Proteome of NGF-differentiated rat PC12 cells under DMSO vehicle (1 to 396 of 3567)

PC12 is a rat pheochromocytoma cell line from adrenal medulla chromaffin tissue. Nerve growth factor makes it extend neurites and behave like sympathetic neurons, so it is widely used as a model neuron. These cells were differentiated with NGF in low-serum medium and then given only the DMSO carrier for 20 hours, as the untreated comparison for a study of PHOX15, a 2-phenyloxazole compound that inhibits the tau kinases GSK3β and Cdk5.

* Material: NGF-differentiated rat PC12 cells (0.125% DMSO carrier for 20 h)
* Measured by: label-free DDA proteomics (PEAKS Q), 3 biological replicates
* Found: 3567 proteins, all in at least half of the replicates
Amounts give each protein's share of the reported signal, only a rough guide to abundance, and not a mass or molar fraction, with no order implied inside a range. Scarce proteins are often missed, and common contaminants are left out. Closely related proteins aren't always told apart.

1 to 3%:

| gene | name |
| --- | --- |
| Actb | Actin, cytoplasmic 1 |
| Akr1b1 | Aldo-keto reductase family 1 member B1 |
| Eef1a1 | Elongation factor 1-alpha 1 |
| Gapdh | Glyceraldehyde-3-phosphate dehydrogenase |
| Ldha | L-lactate dehydrogenase A chain |
| LOC108351137 | Glyceraldehyde-3-phosphate dehydrogenase |

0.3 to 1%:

| gene | protein name |
| --- | --- |
| Ahnak | AHNAK nucleoprotein |
| Akr1b10 | Aldo-keto reductase family 1, member B10 (Aldose reductase) |
| Akr1b7 | Aldo-keto reductase family 1 member B7 |
| Akr1b8 | Aldo-keto reductase family 1, member B8 |
| Aldoa | Fructose-bisphosphate aldolase A |
| Anxa2 | Annexin A2 |
| Atp5f1b | ATP synthase F(1) complex catalytic subunit beta, mitochondrial |
| Calm2 | Calmodulin-2 |
| Calr | Calreticulin |
| Eef2 | Elongation factor 2 |
| Eno1 | Alpha-enolase |
| Fabp5 | Fatty acid-binding protein 5 |
| Got2 | Aspartate aminotransferase, mitochondrial |
| Gstm1 | Glutathione S-transferase Mu 1 |
| H4c2 | Histone H4 |
| Hist1h2bq | Histone H2B |
| Hnrnpa3 | Heterogeneous nuclear ribonucleoprotein A3 |
| Hsp90aa1 | Heat shock protein HSP 90-alpha |
| Hsp90ab1 | Heat shock protein HSP 90-beta |
| Hsp90b1 | Endoplasmin |
| Hspa2 | Heat shock-related 70 kDa protein 2 |
| Hspa5 | Endoplasmic reticulum chaperone BiP |
| Hspa8 | Heat shock cognate 71 kDa protein |
| Hspb1 | Heat shock protein beta-1 |
| Krt18 | Keratin, type I cytoskeletal 18 |
| Lgals1 | Galectin-1 |
| LOC100362738 | Pyruvate kinase |
| LOC100362751 | 60S acidic ribosomal protein P2 |
| LOC100911252 | Peptidyl-prolyl cis-trans isomerase |
| LOC102549061 | Histone H2B |
| LOC303448 | Similar to glyceraldehyde-3-phosphate dehydrogenase |
| Mdh2 | Malate dehydrogenase, mitochondrial |
| Mif | Macrophage migration inhibitory factor |
| Npm1 | Nucleophosmin |
| Pebp1 | Phosphatidylethanolamine-binding protein 1 |
| Pfn1 | Profilin-1 |
| Pgam1 | Phosphoglycerate mutase 1 |
| Pgk1 | Phosphoglycerate kinase 1 |
| Ppia | Peptidyl-prolyl cis-trans isomerase A |
| Prdx1 | Peroxiredoxin-1 |
| Psmd2 | 26S proteasome non-ATPase regulatory subunit 2 |
| Rplp2 | Large ribosomal subunit protein P2 |
| Scg2 | Secretogranin-2 |
| Th | Tyrosine 3-monooxygenase |
| Tubb5 | Tubulin beta-5 chain |
| Ywhae | 14-3-3 protein epsilon |
| Ywhaz | 14-3-3 protein zeta/delta |

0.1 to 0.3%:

| gene name | description |
| --- | --- |
| Acat2 | Acetyl-CoA acetyltransferase, cytosolic |
| Acat2l1 | Acetyl-CoA acetyltransferase 2-like 1 |
| Acly | ATP-citrate synthase |
| Aco2 | Aconitate hydratase, mitochondrial |
| Actn1 | Alpha-actinin-1 |
| Anxa5 | Annexin A5 |
| Anxa7 | Annexin |
| Arhgdia | Rho GDP-dissociation inhibitor 1 |
| Atp1a1 | Sodium/potassium-transporting ATPase subunit alpha-1 |
| Atp1a3 | Sodium/potassium-transporting ATPase subunit alpha-3 |
| Atp5f1a | ATP synthase F(1) complex subunit alpha, mitochondrial |
| Atp6v1b2 | V-type proton ATPase subunit B, brain isoform |
| Basp1 | Brain acid soluble protein 1 |
| C1qbp | Complement component 1 Q subcomponent-binding protein, mitochondrial |
| Canx | Calnexin |
| Cfl1 | Cofilin-1 |
| Chgb | Secretogranin-1 |
| Ckb | Creatine kinase B-type |
| Cltc | Clathrin heavy chain 1 |
| Cox5a | Cytochrome c oxidase subunit 5A, mitochondrial |
| Cse1l | Chromosome segregation 1-like protein |
| Cstb | Cystatin-B |
| Dbi | Acyl-CoA-binding protein |
| Ddt | D-dopachrome decarboxylase |
| Dpysl2 | Dihydropyrimidinase-related protein 2 |
| Dpysl3 | Dihydropyrimidinase-related protein 3 |
| Dstn | Destrin |
| Eef1a2 | Elongation factor 1-alpha 2 |
| Eef1b2 | Elongation factor 1-beta |
| Eef1d | Elongation factor 1-delta |
| Eef1g | Elongation factor 1-gamma |
| Eif4a1 | RNA helicase |
| Eif5a | Eukaryotic translation initiation factor 5A-1 |
| Erp29 | Endoplasmic reticulum resident protein 29 |
| Fasn | Fatty acid synthase |
| Fdps | Farnesyl pyrophosphate synthase |
| Gpi | Glucose-6-phosphate isomerase |
| Gsto1 | Glutathione S-transferase omega-1 |
| Gstp1 | Glutathione S-transferase P |
| Hint1 | Adenosine 5'-monophosphoramidase HINT1 |
| Hist1h1d | H1.3 linker histone, cluster member |
| Hmgb1 | High mobility group protein B1 |
| Hmgb2 | High mobility group protein B2 |
| Hnrnpa1 | Heterogeneous nuclear ribonucleoprotein A1 |
| Hnrnpa2b1 | Heterogeneous nuclear ribonucleoproteins A2/B1 |
| Hnrnpab | Heterogeneous nuclear ribonucleoprotein A/B |
| Hnrnpc | Heterogeneous nuclear ribonucleoprotein C |
| Hnrnpk | Heterogeneous nuclear ribonucleoprotein K |
| Hnrnpu | Heterogeneous nuclear ribonucleoprotein U |
| Hspa9 | Stress-70 protein, mitochondrial |
| Hspd1 | 60 kDa heat shock protein, mitochondrial |
| Hspe1 | 10 kDa heat shock protein, mitochondrial |
| Idh1 | Isocitrate dehydrogenase [NADP] cytoplasmic |
| Krt19 | Keratin, type I cytoskeletal 19 |
| Krt8 | Keratin, type II cytoskeletal 8 |
| Lgals3 | Galectin-3 |
| LOC100359916 | Heterogeneous nuclear ribonucleoprotein K |
| LOC100363452 | 40S ribosomal protein S8 |
| LOC100911515 | Triosephosphate isomerase |
| LOC102555453 | 60S ribosomal protein L12 |
| LOC297756 | 40S ribosomal protein S8 |
| Lrpprc | Leucine-rich PPR motif-containing protein, mitochondrial |
| Mdh1 | Malate dehydrogenase, cytoplasmic |
| Myh9 | Myosin-9 |
| Myl6 | Myosin light polypeptide 6 |
| Naca | Nascent polypeptide-associated complex subunit alpha |
| Nap1l1 | Nucleosome assembly protein 1-like 1 |
| Ncl | Nucleolin |
| Nefm | Neurofilament medium polypeptide |
| Nme2 | Nucleoside diphosphate kinase B |
| P4hb | Protein disulfide-isomerase |
| Pabpc1 | Polyadenylate-binding protein 1 |
| Pc | Pyruvate carboxylase, mitochondrial |
| Pdia3 | Protein disulfide-isomerase A3 |
| Pgam2 | Phosphoglycerate mutase 2 |
| Ppib | Peptidyl-prolyl cis-trans isomerase B |
| Prdx2 | Peroxiredoxin-2 |
| Prdx6 | Peroxiredoxin-6 |
| Prph | Peripherin |
| Ptges3 | Prostaglandin E synthase 3 |
| Rack1 | Small ribosomal subunit protein RACK1 |
| Ran | GTP-binding nuclear protein Ran |
| Ranbp1 | RAN-binding protein 1 |
| RGD1566369 | 40S ribosomal protein S8 |
| Rpl10 | Large ribosomal subunit protein uL16 |
| Rpl11 | Large ribosomal subunit protein uL5 |
| Rpl12 | Large ribosomal subunit protein uL11 |
| Rpl4 | Large ribosomal subunit protein uL4 |
| Rpl5 | Large ribosomal subunit protein uL18 |
| Rplp0 | Large ribosomal subunit protein uL10 |
| Rplp0l1 | 60S acidic ribosomal protein P0 |
| Rplp1 | Large ribosomal subunit protein P1 |
| Rps2 | Small ribosomal subunit protein uS5 |
| Rps25 | Small ribosomal subunit protein eS25 |
| Rps28 | Small ribosomal subunit protein eS28 |
| Rps3 | Small ribosomal subunit protein uS3 |
| Rps8 | Small ribosomal subunit protein eS8 |
| Rpsa | Small ribosomal subunit protein uS2 |
| Rtn4 | Reticulon-4 |
| S100a10 | Protein S100-A10 |
| S100a6 | Protein S100-A6 |
| Sh3gl1 | Endophilin-A2 |
| Slc25a3 | Solute carrier family 25 member 3 |
| Slc25a4 | ADP/ATP translocase 1 |
| Slc25a5 | ADP/ATP translocase 2 |
| Snap25 | Synaptosomal-associated protein 25 |
| Sod1 | Superoxide dismutase [Cu-Zn] |
| Tagln2 | Transgelin-2 |
| Thy1 | Thy-1 membrane glycoprotein |
| Tkt | Transketolase |
| Tpi1 | Triosephosphate isomerase |
| Tpt1 | Translationally-controlled tumor protein |
| Txn | Thioredoxin |
| Uba1 | Ubiquitin-like modifier-activating enzyme 1 |
| Uchl1 | Ubiquitin carboxyl-terminal hydrolase isozyme L1 |
| Vat1 | Synaptic vesicle membrane protein VAT-1 homolog |
| Vcp | Transitional endoplasmic reticulum ATPase |
| Vdac1 | Non-selective voltage-gated ion channel VDAC1 |
| Vdac2 | Non-selective voltage-gated ion channel VDAC2 |
| Vdac3 | Non-selective voltage-gated ion channel VDAC3 |
| Vgf | Neurosecretory protein VGF |
| Ywhab | 14-3-3 protein beta/alpha |
| Ywhah | 14-3-3 protein eta |

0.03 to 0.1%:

| gene name | protein |
| --- | --- |
| Acat1 | Acetyl-CoA acetyltransferase, mitochondrial |
| Actn4 | Alpha-actinin-4 |
| Actr2 | Actin-related protein 2 |
| Actr3 | Actin-related protein 3 |
| Aldh9a1 | 4-trimethylaminobutyraldehyde dehydrogenase |
| Anp32e | Acidic leucine-rich nuclear phosphoprotein 32 family member E |
| Anxa6 | Annexin A6 |
| Aprt | Adenine phosphoribosyltransferase |
| Atp1b1 | Sodium/potassium-transporting ATPase subunit beta-1 |
| Atp5pd | ATP synthase peripheral stalk subunit d, mitochondrial |
| Atp5po | ATP synthase peripheral stalk subunit OSCP, mitochondrial |
| Atp6v1a | H(+)-transporting two-sector ATPase |
| Atp6v1b1 | ATPase H+-transporting V1 subunit B1 |
| Atxn10 | Ataxin-10 |
| B2m | Beta-2-microglobulin |
| Bag3 | BAG cochaperone 3 |
| Blvrb | Biliverdin reductase B |
| Cacybp | Calcyclin-binding protein |
| Cap1 | Adenylyl cyclase-associated protein 1 |
| Capn2 | Calpain-2 catalytic subunit |
| Cct2 | T-complex protein 1 subunit beta |
| Cct3 | T-complex protein 1 subunit gamma |
| Cct4 | T-complex protein 1 subunit delta |
| Cct5 | T-complex protein 1 subunit epsilon |
| Cct6a | Chaperonin containing Tcp1, subunit 6A (Zeta 1) |
| Cct7 | T-complex protein 1 subunit eta |
| Cct8 | CCT-theta |
| Clic1 | Chloride intracellular channel protein 1 |
| Cope | Coatomer subunit epsilon |
| Copz1 | Coatomer subunit zeta |
| Cox4i2 | Cytochrome c oxidase subunit 4 isoform 2, mitochondrial |
| Cox5b | Cytochrome c oxidase subunit 5B, mitochondrial |
| Crip1 | Cysteine-rich protein 1 |
| Cs | Citrate synthase, mitochondrial |
| Csrp1 | Cysteine and glycine-rich protein 1 |
| Ctsb | Cathepsin B |
| Ctsd | Cathepsin D |
| Cyc1 | Cytochrome c-1 |
| Cyld | 40S ribosomal protein S3a |
| Ddx5 | DEAD box protein 5 |
| Dync1h1 | Cytoplasmic dynein 1 heavy chain 1 |
| Dync1i2 | Cytoplasmic dynein 1 intermediate chain 2 |
| Eif3f | Eukaryotic translation initiation factor 3 subunit F |
| Eif5a2 | Eukaryotic translation initiation factor 5A |
| Eno2 | Gamma-enolase |
| Ero1a | ERO1-like protein alpha |
| Esyt1 | Extended synaptotagmin-1 |
| Fkbp1a | Peptidyl-prolyl cis-trans isomerase FKBP1A |
| Flna | Filamin A |
| Flnc | Filamin-C |
| Flot1 | Flotillin-1 |
| Fscn1 | Fascin |
| Gaa | Lysosomal alpha-glucosidase |
| Gap43 | Neuromodulin |
| Gars1 | Glycine--tRNA ligase |
| Gdi1 | Rab GDP dissociation inhibitor alpha |
| Gsr | Glutathione-disulfide reductase |
| Gsta4 | Glutathione S-transferase alpha-4 |
| Hmox1 | Heme oxygenase 1 |
| Hnrnpd | Heterogeneous nuclear ribonucleoprotein D0 |
| Hnrnpl | Heterogeneous nuclear ribonucleoprotein L |
| Hnrnpul2 | Heterogeneous nuclear ribonucleoprotein U-like 2 |
| Hprt1 | Hypoxanthine-guanine phosphoribosyltransferase |
| Hspa4 | Heat shock 70 kDa protein 4 |
| Hyou1 | Hypoxia up-regulated protein 1 |
| Idh2 | Isocitrate dehydrogenase [NADP], mitochondrial |
| Idh3a | Isocitrate dehydrogenase [NAD] subunit alpha, mitochondrial |
| Igfbp6 | Insulin-like growth factor-binding protein 6 |
| Impdh2 | Inosine-5'-monophosphate dehydrogenase 2 |
| Ina | Alpha-internexin |
| Ipo5 | Importin 5 |
| Iqgap1 | IQ motif containing GTPase activating protein 1 (Predicted), isoform CRA_b |
| Lmna | Prelamin-A/C |
| LOC100360057 | 60S ribosomal protein L22 |
| LOC100360573 | 40S ribosomal protein S12 |
| LOC100361854 | 40S ribosomal protein S26 |
| LOC100364509 | 40S ribosomal protein S9 |
| LOC100911361 | Heterogeneous nuclear ribonucleoprotein A3-like |
| LOC103690796 | 60S ribosomal protein L9 |
| LOC103694869 | Isochorismatase domain-containing protein 1 |
| LOC108350839 | High mobility group protein 1 |
| LOC108351703 | 60S ribosomal protein L27a |
| LOC108351936 | 60S ribosomal protein L30 |
| LOC681410 | Heterogeneous nuclear ribonucleoprotein A0 |
| LOC685085 | 40S ribosomal protein S25 |
| Lrrc59 | Leucine-rich repeat-containing protein 59 |
| Maoa | Amine oxidase [flavin-containing] A |
| Map1b | Microtubule-associated protein 1B |
| Mapk3 | Mitogen-activated protein kinase 3 |
| Matr3 | Matrin-3 |
| Me1 | NADP-dependent malic enzyme |
| Msn | Moesin |
| Mtch2 | Mitochondrial carrier 2 |
| Mydgf | Myeloid-derived growth factor |
| Myl12b | Myosin regulatory light chain 12B |
| Nckap1 | Nck-associated protein 1 |
| Nedd4 | E3 ubiquitin-protein ligase NEDD4 |
| Nisch | Nischarin |
| Nme1 | Nucleoside diphosphate kinase A |
| Nono | Non-POU domain-containing octamer-binding protein |
| Nsf | Vesicle-fusing ATPase |
| Nsfl1c | NSFL1 cofactor p47 |
| Nutf2 | Nuclear transport factor 2 |
| Pa2g4 | Proliferation-associated protein 2G4 |
| Pabpc6 | Polyadenylate-binding protein |
| Pcbp2 | Poly(rC)-binding protein 2 |
| Pcbp3 | Poly(rC)-binding protein 3 |
| Pfkl | ATP-dependent 6-phosphofructokinase, liver type |
| Pfn2 | Profilin-2 |
| Pgd | 6-phosphogluconate dehydrogenase, decarboxylating |
| Pgrmc1 | Membrane-associated progesterone receptor component 1 |
| Pkm | Pyruvate kinase PKM |
| Plat | Tissue-type plasminogen activator |
| Por | NADPH--cytochrome P450 reductase |
| Ppa1 | Inorganic diphosphatase |
| Ppp1r7 | Protein phosphatase 1 regulatory subunit 7 |
| Prdx3 | Thioredoxin-dependent peroxide reductase, mitochondrial |
| Prdx5 | Peroxiredoxin-5, mitochondrial |
| Prkcsh | Glucosidase 2 subunit beta |
| Prmt1 | Protein arginine N-methyltransferase 1 |
| Prpf19 | Pre-mRNA-processing factor 19 |
| Psma2 | Proteasome subunit alpha type-2 |
| Psma4 | Proteasome subunit alpha type-4 |
| Psma5 | Proteasome subunit alpha type-5 |
| Psmc1 | 26S proteasome regulatory subunit 4 |
| Psmc2 | 26S proteasome regulatory subunit 7 |
| Psmd1 | 26S proteasome non-ATPase regulatory subunit 1 |
| Psmd11 | 26S proteasome non-ATPase regulatory subunit 11 |
| Psmd3 | Proteasome (Prosome, macropain) 26S subunit, non-ATPase, 3 |
| Psmd6 | 26S proteasome non-ATPase regulatory subunit 6 |
| Ptbp1 | Polypyrimidine tract-binding protein 1 |
| Qdpr | Dihydropteridine reductase |
| Rab11b | Ras-related protein Rab-11B |
| Rab14 | Ras-related protein Rab-14 |
| Rab1A | Ras-related protein Rab-1A |
| Rac1 | Ras-related C3 botulinum toxin substrate 1 |
| Rbbp7 | Histone-binding protein RBBP7 |
| RGD1565767 | Ribosomal protein L15 |
| Rnh1 | Ribonuclease inhibitor |
| Rpl10a | Large ribosomal subunit protein uL1 |
| Rpl10l | Ribosomal protein L10-like |
| Rpl13 | Large ribosomal subunit protein eL13 |
| Rpl13a | Large ribosomal subunit protein uL13 |
| Rpl15 | Large ribosomal subunit protein eL15 |
| Rpl17 | 60S ribosomal protein L17 |
| Rpl18 | Large ribosomal subunit protein eL18 |
| Rpl18a | Large ribosomal subunit protein eL20 |
| Rpl19 | Large ribosomal subunit protein eL19 |
| Rpl21 | Large ribosomal subunit protein eL21 |
| Rpl23 | Large ribosomal subunit protein uL14 |
| Rpl23a | Large ribosomal subunit protein uL23 |
| Rpl26 | Large ribosomal subunit protein uL24 |
| Rpl27 | Large ribosomal subunit protein eL27 |
| Rpl27a | Large ribosomal subunit protein uL15 |
| Rpl3 | Large ribosomal subunit protein uL3 |
| Rpl30 | Large ribosomal subunit protein eL30 |
| Rpl31 | Large ribosomal subunit protein eL31 |
| Rpl32 | Large ribosomal subunit protein eL32 |
| Rpl38 | Large ribosomal subunit protein eL38 |
| Rpl6 | Large ribosomal subunit protein eL6 |
| Rpl7a | Large ribosomal subunit protein eL8 |
| Rpl8 | Large ribosomal subunit protein uL2 |
| Rpl9 | Large ribosomal subunit protein uL6 |
| Rpn1 | Dolichyl-diphosphooligosaccharide--protein glycosyltransferase subunit 1 |
| Rpn2 | Dolichyl-diphosphooligosaccharide--protein glycosyltransferase subunit 2 |
| Rps10 | Small ribosomal subunit protein eS10 |
| Rps11 | Small ribosomal subunit protein uS17 |
| Rps14 | Small ribosomal subunit protein uS11 |
| Rps15 | Small ribosomal subunit protein uS19 |
| Rps15a | Small ribosomal subunit protein uS8 |
| Rps16 | Small ribosomal subunit protein uS9 |
| Rps17 | Small ribosomal subunit protein eS17 |
| Rps18 | Small ribosomal subunit protein uS13 |
| Rps20 | Small ribosomal subunit protein uS10 |
| Rps26 | Small ribosomal subunit protein eS26 |
| Rps27a | Ubiquitin-ribosomal protein eS31 fusion protein |
| Rps3a | Small ribosomal subunit protein eS1 |
| Rps4x | Small ribosomal subunit protein eS4 |
| Rps5 | Small ribosomal subunit protein uS7 |
| Rps6 | Small ribosomal subunit protein eS6 |
| Rps7 | Small ribosomal subunit protein eS7 |
| Rps9 | Small ribosomal subunit protein uS4 |
| Rtn3 | Reticulon-3 |
| Sar1a | Inorganic diphosphatase |
| Sars1 | Serine--tRNA ligase, cytoplasmic |
| Skp1 | S-phase kinase-associated protein 1 |
| Snd1 | Staphylococcal nuclease domain-containing protein 1 |
| Snrpd3 | Small nuclear ribonucleoprotein Sm D3 |
| Sptbn1 | Spectrin beta chain |
| Sri | LOC683667 protein |
| Srsf1 | Serine/arginine-rich splicing factor 1 |
| Srsf2 | Serine/arginine-rich splicing factor 2 |
| Srsf3 | RCG61099, isoform CRA_c |
| St13 | Hsc70-interacting protein |
| Stip1 | Stress-induced-phosphoprotein 1 |
| Sumo3 | Small ubiquitin-related modifier 3 |
| Sun1 | Sad1 and UNC84 domain-containing 1 |
| Syncrip | Heterogeneous nuclear ribonucleoprotein Q |
| Taldo1 | Transaldolase |
| Tardbp | TAR DNA-binding protein 43 |
| Tfg | RCG52996, isoform CRA_a |
| Tp53bp1 | Tumor protein p53-binding protein 1 |
| Tpm3 | Tropomyosin alpha-3 chain |
| Tpm4 | Tropomyosin alpha-4 chain |
| Tsn | Component 3 of promoter of RISC |
| Tst | Thiosulfate sulfurtransferase |
| Tuba4a | Tubulin alpha-4A chain |
| Tubb3 | Tubulin beta-3 chain |
| Tubb4b | Tubulin beta-4B chain |
| Tubb6 | Tubulin beta chain |
| Txndc5 | Thioredoxin domain-containing protein 5 |
| Txnl1 | Thioredoxin-like protein 1 |
| U2af2 | U2 snRNP auxiliary factor large subunit |
| Ube2n | Ubiquitin-conjugating enzyme E2 N |
| Usp14 | Ubiquitin carboxyl-terminal hydrolase |
| Vapb | Vesicle-associated membrane protein-associated protein B |
| Vcl | Vinculin |
| Wdr1 | WD repeat-containing protein 1 |
| Ywhag | 14-3-3 protein gamma |
| Ywhaq | 14-3-3 protein theta |

The top of the list is dominated by cytoplasmic actin, glycolytic enzymes (GAPDH, lactate dehydrogenase A, pyruvate kinase, aldolase A) and chaperones such as HSC70 and HSP90. Tyrosine hydroxylase and secretogranin-2 rank high, which fits the catecholamine-producing chromaffin origin of the line. Several aldo-keto reductase family 1 B members are also abundant, and some duplicate entries such as the extra GAPDH-like and histone H2B loci probably reflect peptides shared between closely related sequences.